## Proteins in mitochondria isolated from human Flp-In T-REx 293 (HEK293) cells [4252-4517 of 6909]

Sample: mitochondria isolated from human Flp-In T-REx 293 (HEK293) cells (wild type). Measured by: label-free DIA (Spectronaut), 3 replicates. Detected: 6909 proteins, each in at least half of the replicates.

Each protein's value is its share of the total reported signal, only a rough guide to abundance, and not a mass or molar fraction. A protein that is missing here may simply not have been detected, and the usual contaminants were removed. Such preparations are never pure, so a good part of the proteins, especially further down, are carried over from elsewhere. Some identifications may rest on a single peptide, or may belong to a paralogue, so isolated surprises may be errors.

| Rank | Gene | Name | Amount (ppm) | Usual location |
| --- | --- | --- | --- | --- |
| 4252 | DNAJB14 | DnaJ homolog subfamily B member 14 | 25 | endoplasmic reticulum and nucleus |
| 4253 | CTCF | Transcriptional repressor CTCF | 25 | nucleus and nucleoplasm |
| 4254 | SMAD5 | Mothers against decapentaplegic homolog 5 | 25 | cytoplasm and nucleus |
| 4255 | CEP135 | Centrosomal protein of 135 kDa | 25 | cytoplasm and cytoskeleton |
| 4256 | SLFN11 | Schlafen family member 11 | 25 | nucleus and chromosome |
| 4257 | GALNT14 | Polypeptide N-acetylgalactosaminyltransferase 14 | 25 | Golgi |
| 4258 | ATP13A3 | Polyamine-transporting ATPase 13A3 | 25 | recycling endosome membrane and early endosome membrane |
| 4259 | ANKFY1 | Rabankyrin-5 | 25 | cytoplasm and endosome membrane |
| 4260 | UBE2C | Ubiquitin-conjugating enzyme E2 C | 25 |  |
| 4261 | ARMCX2 | Armadillo repeat-containing X-linked protein 2 | 25 | mitochondrion |
| 4262 | SPC24 | Kinetochore protein Spc24 | 25 | nucleus and chromosome |
| 4263 | TNPO3 | Transportin-3 | 25 | nucleus and cytoplasm |
| 4264 | RWDD4 | RWD domain-containing protein 4 | 25 |  |
| 4265 | PDP2 | [Pyruvate dehydrogenase [acetyl-transferring]]-phosphatase 2, mitochondrial | 25 | mitochondrion |
| 4266 | FGFR2 | Fibroblast growth factor receptor 2 | 25 | cell membrane and Golgi |
| 4267 | GOPC | Golgi-associated PDZ and coiled-coil motif-containing protein | 25 | cytoplasm and Golgi |
| 4268 | LAMB2 | Laminin subunit beta-2 | 25 | secreted and extracellular space |
| 4269 | GTF3C3 | General transcription factor 3C polypeptide 3 | 25 | nucleus |
| 4270 | PPP1R13L | RelA-associated inhibitor | 25 | cytoplasm and nucleus |
| 4271 | RNF11 | RING finger protein 11 | 25 | early endosome and recycling endosome |
| 4272 | PPP2R5D | Serine/threonine-protein phosphatase 2A 56 kDa regulatory subunit delta isoform | 25 | cytoplasm and nucleus |
| 4273 | HTD2 | Hydroxyacyl-thioester dehydratase type 2, mitochondrial | 25 | mitochondrion |
| 4274 | CEP290 | Centrosomal protein of 290 kDa | 25 | cytoplasm and cytoskeleton |
| 4275 | CHPF2 | Chondroitin sulfate glucuronyltransferase | 25 | Golgi |
| 4276 | S1PR2 | Sphingosine 1-phosphate receptor 2 | 25 | cell membrane |
| 4277 | ALKBH6 | Probable RNA/DNA demethylase ALKBH6 | 25 | cytoplasm and nucleus |
| 4278 | FZD3 | Frizzled-3 | 25 | membrane and cell membrane |
| 4279 | DDX27 | Probable ATP-dependent RNA helicase DDX27 | 25 | nucleus and nucleolus |
| 4280 | CNNM1 | Metal transporter CNNM1 | 25 | cell membrane |
| 4281 | RPRD1A | Regulation of nuclear pre-mRNA domain-containing protein 1A | 25 | nucleus |
| 4282 | TRAPPC5 | Trafficking protein particle complex subunit 5 | 25 | Golgi and endoplasmic reticulum |
| 4283 | IDUA | Alpha-L-iduronidase | 25 | lysosome |
| 4284 | ATG3 | Ubiquitin-like-conjugating enzyme ATG3 | 25 | cytoplasm |
| 4285 | MORF4L2 | Mortality factor 4-like protein 2 | 25 | nucleus |
| 4286 | PRKAA2 | 5'-AMP-activated protein kinase catalytic subunit alpha-2 | 24 | cytoplasm and nucleus |
| 4287 | CPSF1 | Cleavage and polyadenylation specificity factor subunit 1 | 24 | nucleus and nucleoplasm |
| 4288 | IFNAR2 | Interferon alpha/beta receptor 2 | 24 | cell membrane and secreted |
| 4289 | MYORG | Myogenesis-regulating glycosidase | 24 | nucleus and endoplasmic reticulum |
| 4290 | BROX | BRO1 domain-containing protein BROX | 24 | nucleus |
| 4291 | CWF19L1 | CWF19-like protein 1 | 24 |  |
| 4292 | TRAF2 | TNF receptor-associated factor 2 | 24 | cytoplasm |
| 4293 | MCUR1 | Mitochondrial calcium uniporter regulator 1 | 24 | mitochondrion |
| 4294 | PRKD2 | Serine/threonine-protein kinase D2 | 24 | cytoplasm and cell membrane |
| 4295 | MED4 | Mediator of RNA polymerase II transcription subunit 4 | 24 | nucleus |
| 4296 | ELOVL7 | Very long chain fatty acid elongase 7 | 24 | endoplasmic reticulum |
| 4297 | CBL | E3 ubiquitin-protein ligase CBL | 24 | cytoplasm and cell membrane |
| 4298 | CUL4B | Cullin-4B | 24 | cytoplasm and nucleus |
| 4299 | TTF2 | Transcription termination factor 2 | 24 | cytoplasm and nucleus |
| 4300 | RAB4B | Ras-related protein Rab-4B | 24 | cell membrane and early endosome membrane |
| 4301 | RNMT | mRNA cap guanine-N(7) methyltransferase | 24 | nucleus |
| 4302 | CTDSP2 | Carboxy-terminal domain RNA polymerase II polypeptide A small phosphatase 2 | 24 | nucleus |
| 4303 | LYAR | Cell growth-regulating nucleolar protein | 24 | nucleus and nucleolus |
| 4304 | ATP11B | Phospholipid-transporting ATPase IF | 24 | recycling endosome membrane and early endosome |
| 4305 | THOC1 | THO complex subunit 1 | 24 | nucleus and nucleoplasm |
| 4306 | RRP12 | RRP12-like protein | 24 | nucleus and nucleolus |
| 4307 | SLC25A33 | Solute carrier family 25 member 33 | 24 | mitochondrion |
| 4308 | SIPA1L3 | Signal-induced proliferation-associated 1-like protein 3 | 24 | apical cell membrane |
| 4309 | KLHL11 | Kelch-like protein 11 | 24 |  |
| 4310 | KIF1A | Kinesin-like protein KIF1A | 24 | cytoplasm and cytoskeleton |
| 4311 | PRKCA | Protein kinase C alpha type | 24 | cytoplasm and cell membrane |
| 4312 | MIGA1 | Mitoguardin 1 | 24 | mitochondrion |
| 4313 | FRRS1 | Ferric-chelate reductase 1 | 24 | membrane |
| 4314 | WDR44 | WD repeat-containing protein 44 | 24 | cytoplasm and cytosol |
| 4315 | PPP1R2 | Protein phosphatase inhibitor 2 | 24 |  |
| 4316 | PTCD2 | Pentatricopeptide repeat-containing protein 2, mitochondrial | 24 | mitochondrion |
| 4317 | TBCC | Tubulin-specific chaperone C | 24 | cytoplasm |
| 4318 | MON1B | Vacuolar fusion protein MON1 homolog B | 24 |  |
| 4319 | ASCC2 | Activating signal cointegrator 1 complex subunit 2 | 24 | nucleus |
| 4320 | FLT1 | Vascular endothelial growth factor receptor 1 | 24 | cell membrane and endosome |
| 4321 | STIM2 | Stromal interaction molecule 2 | 24 | endoplasmic reticulum |
| 4322 | RINT1 | RAD50-interacting protein 1 | 24 | cytoplasm and endoplasmic reticulum |
| 4323 | PGM1 | Phosphoglucomutase-1 | 24 | cytoplasm |
| 4324 | USP19 | Ubiquitin carboxyl-terminal hydrolase 19 | 24 | endoplasmic reticulum |
| 4325 | BCL2L12 | Bcl-2-like protein 12 | 24 |  |
| 4326 | GINM1 | Glycoprotein integral membrane protein 1 | 24 | membrane |
| 4327 | LIPT2 | Octanoyl-[acyl-carrier-protein]:protein N-octanoyltransferase LIPT2, mitochondrial | 24 | mitochondrion |
| 4328 | OGT | UDP-N-acetylglucosamine--peptide N-acetylglucosaminyltransferase 110 kDa subunit | 24 | nucleus and cytoplasm |
| 4329 | GCC2 | GRIP and coiled-coil domain-containing protein 2 | 24 | cytoplasm and Golgi |
| 4330 | WDR82 | WD repeat-containing protein 82 | 24 | nucleus and chromosome |
| 4331 | XK | Endoplasmic reticulum membrane adapter protein XK | 24 | endoplasmic reticulum |
| 4332 | ZMAT2 | Zinc finger matrin-type protein 2 | 24 | nucleus |
| 4333 | RHOBTB3 | Rho-related BTB domain-containing protein 3 | 24 | Golgi |
| 4334 | TMEM175 | Endosomal/lysosomal proton channel TMEM175 | 24 | endosome membrane and lysosome |
| 4335 | PDS5A | Sister chromatid cohesion protein PDS5 homolog A | 24 | nucleus |
| 4336 | SAMHD1 | Deoxynucleoside triphosphate triphosphohydrolase SAMHD1 | 24 | nucleus and chromosome |
| 4337 | OTULIN | Ubiquitin thioesterase otulin | 24 | cytoplasm |
| 4338 | MEAK7 | MTOR-associated protein MEAK7 | 24 | membrane and cytoplasm |
| 4339 | COMMD5 | COMM domain-containing protein 5 | 24 | cytoplasm and nucleus |
| 4340 | POLR2B | DNA-directed RNA polymerase II subunit RPB2 | 24 | nucleus |
| 4341 | VRK3 | Serine/threonine-protein kinase VRK3 | 24 | nucleus and cytoplasm |
| 4342 | CDC25C | M-phase inducer phosphatase 3 | 24 | nucleus |
| 4343 | USP14 | Ubiquitin carboxyl-terminal hydrolase 14 | 24 | cytoplasm and cell membrane |
| 4344 | NUP153 | Nuclear pore complex protein Nup153 | 24 | nucleus and nuclear pore complex |
| 4345 | COG5 | Conserved oligomeric Golgi complex subunit 5 | 24 | cytoplasm and cytosol |
| 4346 | FGFR1OP2 | FGFR1 oncogene partner 2 | 24 | cytoplasm |
| 4347 | PIGA | Phosphatidylinositol N-acetylglucosaminyltransferase subunit A | 24 | endoplasmic reticulum |
| 4348 | MOCS2 | Molybdopterin synthase sulfur carrier subunit | 24 | cytoplasm and cytosol |
| 4349 | HERC2 | E3 ubiquitin-protein ligase HERC2 | 24 | cytoplasm and cytoskeleton |
| 4350 | NCKIPSD | NCK-interacting protein with SH3 domain | 24 | nucleus |
| 4351 | MDFIC | MyoD family inhibitor domain-containing protein | 24 | nucleus and nucleolus |
| 4352 | PRELID3B | PRELI domain containing protein 3B | 24 |  |
| 4353 | ZNRD2 | Protein ZNRD2 | 24 | cytoplasm |
| 4354 | ITGA8 | Integrin alpha-8 | 24 | membrane and cell membrane |
| 4355 | CPSF2 | Cleavage and polyadenylation specificity factor subunit 2 | 24 | nucleus |
| 4356 | NAPB | Beta-soluble NSF attachment protein | 24 | membrane |
| 4357 | ENOPH1 | Enolase-phosphatase E1 | 24 | cytoplasm and nucleus |
| 4358 | SLC35F2 | Solute carrier family 35 member F2 | 24 | membrane |
| 4359 | GNB1L | Guanine nucleotide-binding protein subunit beta-like protein 1 | 24 | cytoplasm and nucleus |
| 4360 | ME1 | NADP-dependent malic enzyme | 24 | cytoplasm |
| 4361 | MISP3 | Uncharacterized protein MISP3 | 24 |  |
| 4362 | TRIM13 | E3 ubiquitin-protein ligase TRIM13 | 24 | endoplasmic reticulum |
| 4363 | EXOSC7 | Exosome complex component RRP42 | 24 | nucleus and nucleolus |
| 4364 | RAPH1 | Ras-associated and pleckstrin homology domains-containing protein 1 | 24 | cell membrane and cell projection |
| 4365 | CCSAP | Centriole, cilia and spindle-associated protein | 24 | cytoplasm and cytoskeleton |
| 4366 | ST3GAL1 | CMP-N-acetylneuraminate-beta-galactosamide-alpha-2,3-sialyltransferase 1 | 24 | Golgi and secreted |
| 4367 | XRCC3 | DNA repair protein XRCC3 | 24 | nucleus and cytoplasm |
| 4368 | GNL1 | Guanine nucleotide-binding protein-like 1 | 24 |  |
| 4369 | MID1 | E3 ubiquitin-protein ligase Midline-1 | 23 | cytoplasm and cytoskeleton |
| 4370 | DHX57 | Putative ATP-dependent RNA helicase DHX57 | 23 |  |
| 4371 | IFNGR1 | Interferon gamma receptor 1 | 23 | cell membrane |
| 4372 | TNFRSF19 | Tumor necrosis factor receptor superfamily member 19 | 23 | membrane |
| 4373 | DNAAF5 | Dynein axonemal assembly factor 5 | 23 | cytoplasm and dynein axonemal particle |
| 4374 | DENND6A | Protein DENND6A | 23 | recycling endosome and cytoplasm |
| 4375 | MEGF8 | Multiple epidermal growth factor-like domains protein 8 | 23 | membrane |
| 4376 | TMEM161B | Transmembrane protein 161B | 23 | cell membrane |
| 4377 | STAMBP | STAM-binding protein | 23 | nucleus and membrane |
| 4378 | RCL1 | RNA 3'-terminal phosphate cyclase-like protein | 23 | nucleus and nucleolus |
| 4379 | SCN4B | Sodium channel regulatory subunit beta-4 | 23 | cell membrane |
| 4380 | DNAJC25 | DnaJ homolog subfamily C member 25 | 23 | membrane |
| 4381 | TSC22D1 | TSC22 domain family protein 1 | 23 | cytoplasm and nucleus |
| 4382 | CPSF3 | Cleavage and polyadenylation specificity factor subunit 3 | 23 | nucleus |
| 4383 | DIP2A | Disco-interacting protein 2 homolog A | 23 | cell membrane and mitochondrion |
| 4384 | NRXN3 | Neurexin-3-beta | 23 | presynaptic cell membrane |
| 4385 | NGFR | Tumor necrosis factor receptor superfamily member 16 | 23 | cell membrane and cytoplasm |
| 4386 | CCDC86 | Coiled-coil domain-containing protein 86 | 23 | nucleus and chromosome |
| 4387 | TOP3A | DNA topoisomerase 3-alpha | 23 | mitochondrion |
| 4388 | GTF2B | Transcription initiation factor IIB | 23 | nucleus and chromosome |
| 4389 | LAMA4 | Laminin subunit alpha-4 | 23 | secreted and extracellular space |
| 4390 | LMTK2 | Serine/threonine-protein kinase LMTK2 | 23 | membrane |
| 4391 | PCID2 | PCI domain-containing protein 2 | 23 | cytoplasm and nucleus |
| 4392 | ZNRF1 | E3 ubiquitin-protein ligase ZNRF1 | 23 | endosome and lysosome |
| 4393 | PRELID1 | PRELI domain-containing protein 1, mitochondrial | 23 | mitochondrion |
| 4394 | UPF2 | Regulator of nonsense transcripts 2 | 23 | cytoplasm and perinuclear region |
| 4395 | BCR | Breakpoint cluster region protein | 23 | postsynaptic density and cell projection |
| 4396 | VPS16 | Vacuolar protein sorting-associated protein 16 homolog | 23 | late endosome membrane and lysosome |
| 4397 | RMND5A | E3 ubiquitin-protein transferase RMND5A | 23 | nucleus and nucleoplasm |
| 4398 | PPP4C | Serine/threonine-protein phosphatase 4 catalytic subunit | 23 | cytoplasm and nucleus |
| 4399 | HAUS4 | HAUS augmin-like complex subunit 4 | 23 | cytoplasm and cytoskeleton |
| 4400 | EMG1 | Ribosomal RNA small subunit methyltransferase NEP1 | 23 | nucleus and nucleolus |
| 4401 | ZDHHC8 | Palmitoyltransferase ZDHHC8 | 23 | Golgi and mitochondrion |
| 4402 | PPP1R14B | Protein phosphatase 1 regulatory subunit 14B | 23 | cytoplasm |
| 4403 | MAP2K7 | Dual specificity mitogen-activated protein kinase kinase 7 | 23 | nucleus and cytoplasm |
| 4404 | STXBP6 | Syntaxin-binding protein 6 | 23 | cytoplasm and membrane |
| 4405 | PGP | Glycerol-3-phosphate phosphatase | 23 |  |
| 4406 | ADCY6 | Adenylate cyclase type 6 | 23 | cell membrane and cell projection |
| 4407 | DAGLB | Diacylglycerol lipase-beta | 23 | cell membrane |
| 4408 | DIS3 | Exosome complex exonuclease RRP44 | 23 | cytoplasm and nucleus |
| 4409 | LRRTM4 | Leucine-rich repeat transmembrane neuronal protein 4 | 23 | cell membrane and postsynaptic cell membrane |
| 4410 | PREP | Prolyl endopeptidase | 23 | cytoplasm |
| 4411 | CDC42BPB | Serine/threonine-protein kinase MRCK beta | 23 | cytoplasm and cell membrane |
| 4412 | PCYT1A | Choline-phosphate cytidylyltransferase A | 23 | cytoplasm and cytosol |
| 4413 | UBE2G1 | Ubiquitin-conjugating enzyme E2 G1 | 23 |  |
| 4414 | REEP1 | Receptor expression-enhancing protein 1 | 23 | membrane and mitochondrion |
| 4415 | FASTKD3 | FAST kinase domain-containing protein 3, mitochondrial | 23 | mitochondrion |
| 4416 | ATF6B | Cyclic AMP-dependent transcription factor ATF-6 beta | 23 | endoplasmic reticulum and nucleus |
| 4417 | SP1 | Transcription factor Sp1 | 23 | nucleus and cytoplasm |
| 4418 | NEK7 | Serine/threonine-protein kinase Nek7 | 23 | nucleus and cytoplasm |
| 4419 | C8orf33 | UPF0488 protein C8orf33 | 23 |  |
| 4420 | DICER1 | Endoribonuclease Dicer | 23 | cytoplasm and perinuclear region |
| 4421 | HIKESHI | Protein Hikeshi | 23 | cytoplasm and cytosol |
| 4422 | ADRM1 | Proteasomal ubiquitin receptor ADRM1 | 23 | cytoplasm and nucleus |
| 4423 | USP22 | Ubiquitin carboxyl-terminal hydrolase 22 | 23 | nucleus and cytoplasm |
| 4424 | NHLRC2 | NHL repeat-containing protein 2 | 23 | cytoplasm and cytosol |
| 4425 | SNX30 | Sorting nexin-30 | 23 | early endosome membrane |
| 4426 | GGCT | Gamma-glutamylcyclotransferase | 23 |  |
| 4427 | HS6ST2 | Heparan-sulfate 6-O-sulfotransferase 2 | 23 | membrane |
| 4428 | WTAP | Pre-mRNA-splicing regulator WTAP | 23 | nucleus and nucleoplasm |
| 4429 | B3GNT2 | N-acetyllactosaminide beta-1,3-N-acetylglucosaminyltransferase 2 | 23 | Golgi |
| 4430 | RNF2 | E3 ubiquitin-protein ligase RING2 | 23 | nucleus and cytoplasm |
| 4431 | TUT4 | Terminal uridylyltransferase 4 | 23 | nucleus and cytoplasm |
| 4432 | GLTP | Glycolipid transfer protein | 23 | cytoplasm |
| 4433 | GNL2 | Nucleolar GTP-binding protein 2 | 23 | nucleus and nucleolus |
| 4434 | DOCK9 | Dedicator of cytokinesis protein 9 | 23 | endomembrane system |
| 4435 | NELFB | Negative elongation factor B | 23 | nucleus |
| 4436 | TMEM242 | Transmembrane protein 242 | 23 | mitochondrion |
| 4437 | TPX2 | Targeting protein for Xklp2 | 23 | nucleus and cytoplasm |
| 4438 | ANXA1 | Annexin A1 | 23 | nucleus and cytoplasm |
| 4439 | ULBP1 | UL16-binding protein 1 | 23 | cell membrane and endoplasmic reticulum |
| 4440 | CYBC1 | Cytochrome b-245 chaperone 1 | 23 | endoplasmic reticulum |
| 4441 | GRIPAP1 | GRIP1-associated protein 1 | 23 | early endosome membrane and recycling endosome membrane |
| 4442 | PDXK | Pyridoxal kinase | 23 | cytoplasm and cytosol |
| 4443 | PLD1 | Phospholipase D1 | 23 | cytoplasm and perinuclear region |
| 4444 | GK5 | Glycerol kinase 5 | 23 | cytoplasm |
| 4445 | STK11 | Serine/threonine-protein kinase STK11 | 23 | nucleus and cytoplasm |
| 4446 | RBBP9 | Serine hydrolase RBBP9 | 23 |  |
| 4447 | PAK1 | Serine/threonine-protein kinase PAK 1 | 23 | cytoplasm and cell junction |
| 4448 | DPH1 | 2-(3-amino-3-carboxypropyl)histidine synthase subunit 1 | 23 | nucleus and cytoplasm |
| 4449 | IDH1 | Isocitrate dehydrogenase [NADP] cytoplasmic | 23 | cytoplasm and cytosol |
| 4450 | MCRIP2 | MAPK regulated corepressor interacting protein 2 | 23 | cytoplasm and stress granule |
| 4451 | TMEM128 | Transmembrane protein 128 | 23 | membrane |
| 4452 | THOC5 | THO complex subunit 5 | 23 | nucleus and cytoplasm |
| 4453 | ABCA2 | ATP-binding cassette sub-family A member 2 | 23 | endosome membrane and lysosome |
| 4454 | PDS5B | Sister chromatid cohesion protein PDS5 homolog B | 23 | nucleus |
| 4455 | VPS18 | Vacuolar protein sorting-associated protein 18 homolog | 23 | late endosome membrane and lysosome |
| 4456 | FOXC1 | Forkhead box protein C1 | 23 | nucleus |
| 4457 | RBM24/RBM38 | RNA-binding protein 24 | 23 | nucleus and cytoplasm |
| 4458 | ARHGAP8 | Rho GTPase-activating protein 8 | 23 |  |
| 4459 | CDH3 | Cadherin-3 | 23 | cell membrane |
| 4460 | DYNLT1 | Dynein light chain Tctex-type 1 | 23 | Golgi and cytoplasm |
| 4461 | TRAPPC8 | Trafficking protein particle complex subunit 8 | 23 | Golgi |
| 4462 | UGP2 | UTP--glucose-1-phosphate uridylyltransferase | 23 | cytoplasm |
| 4463 | TESC | Calcineurin B homologous protein 3 | 23 | nucleus and cytoplasm |
| 4464 | TPRG1L | Tumor protein p63-regulated gene 1-like protein | 23 | cytoplasmic vesicle and secretory vesicle |
| 4465 | MARVELD3 | MARVEL domain-containing protein 3 | 23 | membrane and cell junction |
| 4466 | NDEL1 | Nuclear distribution protein nudE-like 1 | 23 | cytoplasm and cytoskeleton |
| 4467 | MTHFR | Methylenetetrahydrofolate reductase (NADPH) | 23 |  |
| 4468 | CUL5 | Cullin-5 | 22 | nucleus |
| 4469 | POLR1C | DNA-directed RNA polymerases I and III subunit RPAC1 | 22 | nucleus and nucleolus |
| 4470 | SGTB | Small glutamine-rich tetratricopeptide repeat-containing protein beta | 22 |  |
| 4471 | ARHGEF11 | Rho guanine nucleotide exchange factor 11 | 22 | cytoplasm and membrane |
| 4472 | SIKE1 | Suppressor of IKBKE 1 | 22 | cytoplasm |
| 4473 | IL17RA | Interleukin-17 receptor A | 22 | cell membrane and secreted |
| 4474 | BRIX1 | Ribosome biogenesis protein BRX1 homolog | 22 | nucleus and nucleolus |
| 4475 | AKT2 | RAC-beta serine/threonine-protein kinase | 22 | cytoplasm and nucleus |
| 4476 | CDK7 | Cyclin-dependent kinase 7 | 22 | nucleus and cytoplasm |
| 4477 | CFDP1 | Craniofacial development protein 1 | 22 | chromosome and centromere |
| 4478 | RBM15 | RNA-binding protein 15 | 22 | nucleus and nucleoplasm |
| 4479 | EFR3A | Protein EFR3 homolog A | 22 | cell membrane and cytoplasm |
| 4480 | SUPT5H | Transcription elongation factor SPT5 | 22 | nucleus |
| 4481 | SRP19 | Signal recognition particle 19 kDa protein | 22 | cytoplasm and nucleus |
| 4482 | SLC2A6 | Solute carrier family 2, facilitated glucose transporter member 6 | 22 | lysosome |
| 4483 | FTH1 | Ferritin heavy chain | 22 | cytoplasm and lysosome |
| 4484 | MAGED2 | Melanoma-associated antigen D2 | 22 |  |
| 4485 | GORAB | RAB6-interacting golgin | 22 | cytoplasm and Golgi |
| 4486 | GRK2 | Beta-adrenergic receptor kinase 1 | 22 | cytoplasm and cell membrane |
| 4487 | PLEKHG3 | Pleckstrin homology domain-containing family G member 3 | 22 | cytoplasm and cytoskeleton |
| 4488 | LRRCC1 | Leucine-rich repeat and coiled-coil domain-containing protein 1 | 22 | cytoplasm and cytoskeleton |
| 4489 | LRP11 | Low-density lipoprotein receptor-related protein 11 | 22 | membrane |
| 4490 | MAP4K5 | Mitogen-activated protein kinase kinase kinase kinase 5 | 22 | cytoplasm |
| 4491 | RFNG | Beta-1,3-N-acetylglucosaminyltransferase radical fringe | 22 | Golgi |
| 4492 | TSR1 | Pre-rRNA-processing protein TSR1 homolog | 22 | nucleus and nucleolus |
| 4493 | CCDC137 | Coiled-coil domain-containing protein 137 | 22 | chromosome |
| 4494 | ZDHHC14 | Palmitoyltransferase ZDHHC14 | 22 | endoplasmic reticulum and Golgi |
| 4495 | TATDN1 | Deoxyribonuclease TATDN1 | 22 | nucleus |
| 4496 | COPG2 | Coatomer subunit gamma-2 | 22 | cytoplasm and cytosol |
| 4497 | TRAPPC4 | Trafficking protein particle complex subunit 4 | 22 | postsynaptic cell membrane and Golgi |
| 4498 | CDR2 | Cerebellar degeneration-related protein 2 | 22 |  |
| 4499 | LIAS | Lipoyl synthase, mitochondrial | 22 | mitochondrion |
| 4500 | SMCHD1 | Structural maintenance of chromosomes flexible hinge domain-containing protein 1 | 22 | chromosome |
| 4501 | NME7 | Nucleoside diphosphate kinase homolog 7 | 22 | cytoplasm and cytoskeleton |
| 4502 | DPF2 | Zinc finger protein ubi-d4 | 22 | nucleus and cytoplasm |
| 4503 | ECPAS | Proteasome adapter and scaffold protein ECM29 | 22 | endoplasmic reticulum and endosome |
| 4504 | CAMKV | CaM kinase-like vesicle-associated protein | 22 | cell membrane and cytoplasmic vesicle membrane |
| 4505 | MON2 | Protein MON2 homolog | 22 | early endosome membrane |
| 4506 | ELP2 | Elongator complex protein 2 | 22 | cytoplasm and nucleus |
| 4507 | GIT2 | ARF GTPase-activating protein GIT2 | 22 |  |
| 4508 | SCML2 | Sex comb on midleg-like protein 2 | 22 | nucleus |
| 4509 | POLR1G | DNA-directed RNA polymerase I subunit RPA34 | 22 | nucleus and nucleolus |
| 4510 | POM121C | Nuclear envelope pore membrane protein POM 121C | 22 | nucleus and nuclear pore complex |
| 4511 | ACE | Angiotensin-converting enzyme | 22 | cell membrane and cytoplasm |
| 4512 | CEP72 | Centrosomal protein of 72 kDa | 22 | cytoplasm and cytoskeleton |
| 4513 | GAN | Gigaxonin | 22 | cytoplasm and cytoskeleton |
| 4514 | GEMIN8 | Gem-associated protein 8 | 22 | nucleus and gem |
| 4515 | ORMDL3 | ORM1-like protein 3 | 22 | endoplasmic reticulum |
| 4516 | ARFIP2 | Arfaptin-2 | 22 | Golgi |
| 4517 | CCDC138 | Coiled-coil domain-containing protein 138 | 22 |  |